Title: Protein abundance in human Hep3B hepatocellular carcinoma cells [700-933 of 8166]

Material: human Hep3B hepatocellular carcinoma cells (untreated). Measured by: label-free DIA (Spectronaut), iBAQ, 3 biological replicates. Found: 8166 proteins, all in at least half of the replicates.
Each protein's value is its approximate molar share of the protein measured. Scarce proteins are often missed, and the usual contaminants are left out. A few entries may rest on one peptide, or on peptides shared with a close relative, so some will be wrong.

MYH10 (Myosin-10) [P35580]: 0.017%; GTF2I (General transcription factor II-I) [P78347]: 0.017%; LAMP1 (Lysosome-associated membrane glycoprotein 1) [P11279]: 0.017%; RAB14 (Ras-related protein Rab-14) [P61106]: 0.017%; NADK2 (NAD kinase 2, mitochondrial) [Q4G0N4]: 0.016%; NDUFB10 (NADH dehydrogenase [ubiquinone] 1 beta subcomplex subunit 10) [O96000]: 0.016%; NDUFA4 (Cytochrome c oxidase subunit NDUFA4) [O00483]: 0.016%; CBX5 (Chromobox protein homolog 5) [P45973]: 0.016%; TRAP1 (Heat shock protein 75 kDa, mitochondrial) [Q12931]: 0.016%; DYNLRB2 (Dynein light chain roadblock-type 2) [Q8TF09]: 0.016%; SURF4 (Surfeit locus protein 4) [O15260]: 0.016%; PSMD12 (26S proteasome non-ATPase regulatory subunit 12) [O00232]: 0.016%; DSTN (Destrin) [P60981]: 0.016%; ELOC (Elongin-C) [Q15369]: 0.016%; RNH1 (Ribonuclease inhibitor) [P13489]: 0.016%.
MARS1 (Methionine--tRNA ligase, cytoplasmic) [P56192]: 0.016%; EIF3D (Eukaryotic translation initiation factor 3 subunit D) [O15371]: 0.016%; ASS1 (Argininosuccinate synthase) [P00966]: 0.016%; HNRNPA0 (Heterogeneous nuclear ribonucleoprotein A0) [Q13151]: 0.016%; SMIM20 (Small integral membrane protein 20) [Q8N5G0]: 0.016%; CDK1 (Cyclin-dependent kinase 1) [P06493]: 0.016%; G6PD (Glucose-6-phosphate 1-dehydrogenase) [P11413]: 0.016%; DRG1 (Developmentally-regulated GTP-binding protein 1) [Q9Y295]: 0.016%; ALDH18A1 (Delta-1-pyrroline-5-carboxylate synthase) [P54886]: 0.016%; DBNL (Drebrin-like protein) [Q9UJU6]: 0.016%; STOML2 (Stomatin-like protein 2, mitochondrial) [Q9UJZ1]: 0.016%; LSM8 (U6 snRNA-associated Sm-like protein LSm8) [O95777]: 0.016%; EIF3C (Eukaryotic translation initiation factor 3 subunit C) [Q99613]: 0.016%; ITGB1 (Integrin beta-1) [P05556]: 0.016%; DTYMK (Thymidylate kinase) [P23919]: 0.016%.
ERO1A (ERO1-like protein alpha) [Q96HE7]: 0.016%; CUTA (Protein CutA) [O60888]: 0.016%; SLC25A13 (Electrogenic aspartate/glutamate antiporter SLC25A13, mitochondrial) [Q9UJS0]: 0.016%; LSM6 (U6 snRNA-associated Sm-like protein LSm6) [P62312]: 0.016%; SGTA (Small glutamine-rich tetratricopeptide repeat-containing protein alpha) [O43765]: 0.016%; HSD17B4 (Peroxisomal multifunctional enzyme type 2) [P51659]: 0.016%; ACTL6A (Actin-like protein 6A) [O96019]: 0.016%; DNAJC8 (DnaJ homolog subfamily C member 8) [O75937]: 0.016%; CAST (Calpastatin) [P20810]: 0.016%; NAPA (Alpha-soluble NSF attachment protein) [P54920]: 0.016%; GSR (Glutathione reductase, mitochondrial) [P00390]: 0.016%; ALDH4A1 (Delta-1-pyrroline-5-carboxylate dehydrogenase, mitochondrial) [P30038]: 0.016%; COPE (Coatomer subunit epsilon) [O14579]: 0.016%; PSMD6 (26S proteasome non-ATPase regulatory subunit 6) [Q15008]: 0.016%; GGCT (Gamma-glutamylcyclotransferase) [O75223]: 0.016%.
PGAM5 (Serine/threonine-protein phosphatase PGAM5, mitochondrial) [Q96HS1]: 0.016%; EIF3E (Eukaryotic translation initiation factor 3 subunit E) [P60228]: 0.016%; UBA2 (SUMO-activating enzyme subunit 2) [Q9UBT2]: 0.016%; PRDX4 (Peroxiredoxin-4) [Q13162]: 0.015%; PDLIM5 (PDZ and LIM domain protein 5) [Q96HC4]: 0.015%; MAGOHB (Protein mago nashi homolog 2) [Q96A72]: 0.015%; USP5 (Ubiquitin carboxyl-terminal hydrolase 5) [P45974]: 0.015%; PAK2 (Serine/threonine-protein kinase PAK 2) [Q13177]: 0.015%; SUPT16H (FACT complex subunit SPT16) [Q9Y5B9]: 0.015%; EIF3H (Eukaryotic translation initiation factor 3 subunit H) [O15372]: 0.015%; RFC4 (Replication factor C subunit 4) [P35249]: 0.015%; CYB5A (Cytochrome b5) [P00167]: 0.015%; COPB1 (Coatomer subunit beta) [P53618]: 0.015%; BZW1 (eIF5-mimic protein 2) [Q7L1Q6]: 0.015%; LBR (Delta(14)-sterol reductase LBR) [Q14739]: 0.015%.
FBL (rRNA 2'-O-methyltransferase fibrillarin) [P22087]: 0.015%; SORD (Sorbitol dehydrogenase) [Q00796]: 0.015%; ATP6V1A (V-type proton ATPase catalytic subunit A) [P38606]: 0.015%; CTNNA1 (Catenin alpha-1) [P35221]: 0.015%; PC (Pyruvate carboxylase, mitochondrial) [P11498]: 0.015%; CHORDC1 (Cysteine and histidine-rich domain-containing protein 1) [Q9UHD1]: 0.015%; TFAM (Transcription factor A, mitochondrial) [Q00059]: 0.015%; RRBP1 (Ribosome-binding protein 1) [Q9P2E9]: 0.015%; SF3B3 (Splicing factor 3B subunit 3) [Q15393]: 0.015%; SF3A3 (Splicing factor 3A subunit 3) [Q12874]: 0.015%; ARHGAP1 (Rho GTPase-activating protein 1) [Q07960]: 0.015%; IMMT (MICOS complex subunit MIC60) [Q16891]: 0.015%; RBM39 (RNA-binding protein 39) [Q14498]: 0.015%; PAFAH1B3 (Platelet-activating factor acetylhydrolase IB subunit alpha1) [Q15102]: 0.015%; PDCD6IP (Programmed cell death 6-interacting protein) [Q8WUM4]: 0.015%.
DNM2 (Dynamin-2) [P50570]: 0.015%; PSME2 (Proteasome activator complex subunit 2) [Q9UL46]: 0.015%; QDPR (Dihydropteridine reductase) [P09417]: 0.015%; NEU1 (Sialidase-1) [Q99519]: 0.015%; RCC2 (Protein RCC2) [Q9P258]: 0.015%; RAB6A (Ras-related protein Rab-6A) [P20340]: 0.015%; TMCO1 (Calcium load-activated calcium channel) [Q9UM00]: 0.015%; SLC25A1 (Tricarboxylate transport protein, mitochondrial) [P53007]: 0.015%; GLRX3 (Glutaredoxin-3) [O76003]: 0.014%; RSL1D1 (Ribosomal L1 domain-containing protein 1) [O76021]: 0.014%; AIMP1 (Aminoacyl tRNA synthase complex-interacting multifunctional protein 1) [Q12904]: 0.014%; UQCRC1 (Cytochrome b-c1 complex subunit 1, mitochondrial) [P31930]: 0.014%; DDX21 (Nucleolar RNA helicase 2) [Q9NR30]: 0.014%; COPB2 (Coatomer subunit beta') [P35606]: 0.014%; RAB5C (Ras-related protein Rab-5C) [P51148]: 0.014%.
PDCD6 (Programmed cell death protein 6) [O75340]: 0.014%; VASP (Vasodilator-stimulated phosphoprotein) [P50552]: 0.014%; ATP2A2 (Sarcoplasmic/endoplasmic reticulum calcium ATPase 2) [P16615]: 0.014%; DNAJA1 (DnaJ homolog subfamily A member 1) [P31689]: 0.014%; QKI (KH domain-containing RNA-binding protein QKI) [Q96PU8]: 0.014%; PCNP (PEST proteolytic signal-containing nuclear protein) [Q8WW12]: 0.014%; KRAS (GTPase KRas) [P01116]: 0.014%; PITPNB (Phosphatidylinositol transfer protein beta isoform) [P48739]: 0.014%; GEMIN2 (Gem-associated protein 2) [O14893]: 0.014%; QARS1 (Glutamine--tRNA ligase) [P47897]: 0.014%; ARPC1B (Actin-related protein 2/3 complex subunit 1B) [O15143]: 0.014%; YARS1 (Tyrosine--tRNA ligase, cytoplasmic) [P54577]: 0.014%; PSMD8 (26S proteasome non-ATPase regulatory subunit 8) [P48556]: 0.014%; MPC2 (Mitochondrial pyruvate carrier 2) [O95563]: 0.014%; DLAT (Dihydrolipoyllysine-residue acetyltransferase component of pyruvate dehydrogenase complex, mitochondrial) [P10515]: 0.014%.
HADH (Hydroxyacyl-coenzyme A dehydrogenase, mitochondrial) [Q16836]: 0.014%; NMT1 (Glycylpeptide N-tetradecanoyltransferase 1) [P30419]: 0.014%; VCL (Vinculin) [P18206]: 0.014%; FSCN1 (Fascin) [Q16658]: 0.014%; API5 (Apoptosis inhibitor 5) [Q9BZZ5]: 0.014%; TRIR (Telomerase RNA component interacting RNase) [Q9BQ61]: 0.014%; CAPZA2 (F-actin-capping protein subunit alpha-2) [P47755]: 0.014%; DYNC1H1 (Cytoplasmic dynein 1 heavy chain 1) [Q14204]: 0.014%; SARS1 (Serine--tRNA ligase, cytoplasmic) [P49591]: 0.014%; EEF1E1 (Eukaryotic translation elongation factor 1 epsilon-1) [O43324]: 0.014%; PFDN1 (Prefoldin subunit 1) [O60925]: 0.014%; VAPB (Vesicle-associated membrane protein-associated protein B/C) [O95292]: 0.014%; CSNK2A1 (Casein kinase II subunit alpha) [P68400]: 0.014%; GET3 (ATPase GET3) [O43681]: 0.014%; SRI (Sorcin) [P30626]: 0.014%.
DHCR24 (Delta(24)-sterol reductase) [Q15392]: 0.013%; CTNND1 (Catenin delta-1) [O60716]: 0.013%; PGRMC2 (Membrane-associated progesterone receptor component 2) [O15173]: 0.013%; PSMD7 (26S proteasome non-ATPase regulatory subunit 7) [P51665]: 0.013%; LMAN2 (Vesicular integral-membrane protein VIP36) [Q12907]: 0.013%; NASP (Nuclear autoantigenic sperm protein) [P49321]: 0.013%; ERP44 (Endoplasmic reticulum resident protein 44) [Q9BS26]: 0.013%; SF3A1 (Splicing factor 3A subunit 1) [Q15459]: 0.013%; PFDN2 (Prefoldin subunit 2) [Q9UHV9]: 0.013%; MPDU1 (Mannose-P-dolichol utilization defect 1 protein) [O75352]: 0.013%; HADHA (Trifunctional enzyme subunit alpha, mitochondrial) [P40939]: 0.013%; ISG15 (Ubiquitin-like protein ISG15) [P05161]: 0.013%; LSM5 (U6 snRNA-associated Sm-like protein LSm5) [Q9Y4Y9]: 0.013%; LSM2 (U6 snRNA-associated Sm-like protein LSm2) [Q9Y333]: 0.013%; TMOD3 (Tropomodulin-3) [Q9NYL9]: 0.013%.
ASL (Argininosuccinate lyase) [P04424]: 0.013%; NOP10 (H/ACA ribonucleoprotein complex subunit 3) [Q9NPE3]: 0.013%; NDUFA5 (NADH dehydrogenase [ubiquinone] 1 alpha subcomplex subunit 5) [Q16718]: 0.013%; UBXN1 (UBX domain-containing protein 1) [Q04323]: 0.013%; BAG6 (Large proline-rich protein BAG6) [P46379]: 0.013%; SPCS1 (Signal peptidase complex subunit 1) [Q9Y6A9]: 0.013%; EIF1 (Eukaryotic translation initiation factor 1) [P41567]: 0.013%; ALDH1B1 (Aldehyde dehydrogenase X, mitochondrial) [P30837]: 0.013%; HACD3 (Very-long-chain (3R)-3-hydroxyacyl-CoA dehydratase 3) [Q9P035]: 0.013%; KARS1 (Lysine--tRNA ligase) [Q15046]: 0.013%; ELOB (Elongin-B) [Q15370]: 0.013%; IQGAP1 (Ras GTPase-activating-like protein IQGAP1) [P46940]: 0.013%; BTF3 (Transcription factor BTF3) [P20290]: 0.013%; MTAP (S-methyl-5'-thioadenosine phosphorylase) [Q13126]: 0.013%; PLS3 (Plastin-3) [P13797]: 0.013%.
VDAC3 (Non-selective voltage-gated ion channel VDAC3) [Q9Y277]: 0.013%; IPO7 (Importin-7) [O95373]: 0.013%; CAPN1 (Calpain-1 catalytic subunit) [P07384]: 0.013%; AIMP2 (Aminoacyl tRNA synthase complex-interacting multifunctional protein 2) [Q13155]: 0.013%; LSM4 (U6 snRNA-associated Sm-like protein LSm4) [Q9Y4Z0]: 0.013%; MYG1 (MYG1 exonuclease) [Q9HB07]: 0.013%; CLNS1A (Methylosome subunit pICln) [P54105]: 0.013%; HARS1 (Histidine--tRNA ligase, cytoplasmic) [P12081]: 0.013%; TBCB (Tubulin-folding cofactor B) [Q99426]: 0.013%; NSFL1C (NSFL1 cofactor p47) [Q9UNZ2]: 0.013%; SLC25A11 (Mitochondrial 2-oxoglutarate/malate carrier protein) [Q02978]: 0.013%; PDHB (Pyruvate dehydrogenase E1 component subunit beta, mitochondrial) [P11177]: 0.013%; EIF3L (Eukaryotic translation initiation factor 3 subunit L) [Q9Y262]: 0.013%; GNB2 (Guanine nucleotide-binding protein G(I)/G(S)/G(T) subunit beta-2) [P62879]: 0.012%; CSNK2B (Casein kinase II subunit beta) [P67870]: 0.012%.
BPNT1 (3'(2'),5'-bisphosphate nucleotidase 1) [O95861]: 0.012%; LRPAP1 (Alpha-2-macroglobulin receptor-associated protein) [P30533]: 0.012%; SAE1 (SUMO-activating enzyme subunit 1) [Q9UBE0]: 0.012%; GMPS (GMP synthase [glutamine-hydrolyzing]) [P49915]: 0.012%; PABPC4 (Polyadenylate-binding protein 4) [Q13310]: 0.012%; AGMAT (Guanidino acid hydrolase, mitochondrial) [Q9BSE5]: 0.012%; SULT1A1 (Sulfotransferase 1A1) [P50225]: 0.012%; DNAJB11 (DnaJ homolog subfamily B member 11) [Q9UBS4]: 0.012%; RSU1 (Ras suppressor protein 1) [Q15404]: 0.012%; CDK6 (Cyclin-dependent kinase 6) [Q00534]: 0.012%; LRRC47 (Leucine-rich repeat-containing protein 47) [Q8N1G4]: 0.012%; EIF3K (Eukaryotic translation initiation factor 3 subunit K) [Q9UBQ5]: 0.012%; CDC42EP1 (Cdc42 effector protein 1) [Q00587]: 0.012%; PAH (Phenylalanine-4-hydroxylase) [P00439]: 0.012%; MAP2K2 (Dual specificity mitogen-activated protein kinase kinase 2) [P36507]: 0.012%.
EMG1 (Ribosomal RNA small subunit methyltransferase NEP1) [Q92979]: 0.012%; NDUFB4 (NADH dehydrogenase [ubiquinone] 1 beta subcomplex subunit 4) [O95168]: 0.012%; EPS8L2 (Epidermal growth factor receptor kinase substrate 8-like protein 2) [Q9H6S3]: 0.012%; SRRT (Serrate RNA effector molecule homolog) [Q9BXP5]: 0.012%; DSP (Desmoplakin) [P15924]: 0.012%; DCUN1D5 (DCN1-like protein 5) [Q9BTE7]: 0.012%; GMDS (GDP-mannose 4,6 dehydratase) [O60547]: 0.012%; PREP (Prolyl endopeptidase) [P48147]: 0.012%; PIN1 (Peptidyl-prolyl cis-trans isomerase NIMA-interacting 1) [Q13526]: 0.012%; RAB10 (Ras-related protein Rab-10) [P61026]: 0.012%; EIF2A (Eukaryotic translation initiation factor 2A) [Q9BY44]: 0.012%; EBP (3-beta-hydroxysteroid-Delta(8),Delta(7)-isomerase) [Q15125]: 0.012%; NSUN2 (RNA cytosine C(5)-methyltransferase NSUN2) [Q08J23]: 0.012%; DKC1 (H/ACA ribonucleoprotein complex subunit DKC1) [O60832]: 0.012%; DDX1 (ATP-dependent RNA helicase DDX1) [Q92499]: 0.012%.
ESYT1 (Extended synaptotagmin-1) [Q9BSJ8]: 0.012%; TIMM13 (Mitochondrial import inner membrane translocase subunit Tim13) [Q9Y5L4]: 0.012%; TAGLN (Transgelin) [Q01995]: 0.012%; SRSF10 (Serine/arginine-rich splicing factor 10) [O75494]: 0.012%; MGST2 (Microsomal glutathione S-transferase 2) [Q99735]: 0.012%; GSS (Glutathione synthetase) [P48637]: 0.012%; NAA50 (N-alpha-acetyltransferase 50) [Q9GZZ1]: 0.012%; PSMD5 (26S proteasome non-ATPase regulatory subunit 5) [Q16401]: 0.012%; SCRN1 (Secernin-1) [Q12765]: 0.012%; ACSL4 (Long-chain-fatty-acid--CoA ligase 4) [O60488]: 0.012%; NDUFS3 (NADH dehydrogenase [ubiquinone] iron-sulfur protein 3, mitochondrial) [O75489]: 0.012%; TMEM258 (Dolichyl-diphosphooligosaccharide--protein glycosyltransferase subunit TMEM258) [P61165]: 0.012%; RTRAF (RNA transcription, translation and transport factor protein) [Q9Y224]: 0.012%; MRPS34 (Small ribosomal subunit protein mS34) [P82930]: 0.012%; STAU1 (Double-stranded RNA-binding protein Staufen homolog 1) [O95793]: 0.012%.
GAMT (Guanidinoacetate N-methyltransferase) [Q14353]: 0.012%; THRAP3 (Thyroid hormone receptor-associated protein 3) [Q9Y2W1]: 0.012%; SERPINB6 (Serpin B6) [P35237]: 0.012%; ALDH3A2 (Aldehyde dehydrogenase family 3 member A2) [P51648]: 0.012%; NOP58 (Nucleolar protein 58) [Q9Y2X3]: 0.012%; UMPS (Uridine 5'-monophosphate synthase) [P11172]: 0.012%; EIF4G2 (Eukaryotic translation initiation factor 4 gamma 2) [P78344]: 0.012%; UPF1 (Regulator of nonsense transcripts 1) [Q92900]: 0.012%; USP14 (Ubiquitin carboxyl-terminal hydrolase 14) [P54578]: 0.012%; BCAP31 (B-cell receptor-associated protein 31) [P51572]: 0.011%; CHMP5 (Charged multivesicular body protein 5) [Q9NZZ3]: 0.011%; ABCB6 (ATP-binding cassette sub-family B member 6) [Q9NP58]: 0.011%; PPP1CC (Serine/threonine-protein phosphatase PP1-gamma catalytic subunit) [P36873]: 0.011%; ATAD3A (ATPase family AAA domain-containing protein 3A) [Q9NVI7]: 0.011%; SBDS (Ribosome maturation protein SBDS) [Q9Y3A5]: 0.011%.
CHTOP (Chromatin target of PRMT1 protein) [Q9Y3Y2]: 0.011%; RPL37A (Large ribosomal subunit protein eL43) [P61513]: 0.011%; CPPED1 (Serine/threonine-protein phosphatase CPPED1) [Q9BRF8]: 0.011%; WDR77 (Methylosome protein WDR77) [Q9BQA1]: 0.011%; TMX1 (Thioredoxin-related transmembrane protein 1) [Q9H3N1]: 0.011%; ABRACL (Costars family protein ABRACL) [Q9P1F3]: 0.011%; EHD4 (EH domain-containing protein 4) [Q9H223]: 0.011%; TIA1 (Cytotoxic granule associated RNA binding protein TIA1) [P31483]: 0.011%; BCLAF1 (Bcl-2-associated transcription factor 1) [Q9NYF8]: 0.011%.